**Os01g0127300, Os01g0127300 protein in Oryza sativa**

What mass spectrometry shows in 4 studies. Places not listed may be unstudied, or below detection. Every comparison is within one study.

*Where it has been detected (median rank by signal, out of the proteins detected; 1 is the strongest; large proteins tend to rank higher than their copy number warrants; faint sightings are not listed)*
* leaf — #1100 of 7500 (3 studies, 930 to 2900)
* seedling — #1300 of 4200 (1 study)
* seed — #3000 of 6000 (1 study)